## Phaeodactylum tricornutum psaL – Photosystem I reaction center subunit XI

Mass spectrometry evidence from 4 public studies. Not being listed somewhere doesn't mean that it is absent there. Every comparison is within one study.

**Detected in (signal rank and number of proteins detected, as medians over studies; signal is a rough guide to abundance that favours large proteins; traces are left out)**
cultured cells (Phaeodactylum tricornutum with Marinobacter sp.)  #380 of 4300 (1 study)
cultured cells (Phaeodactylum tricornutum with Rhodophyticola sp.)  #430 of 4600 (1 study)
cultured cells  #410 of 3100 (4 studies, 170 to 510)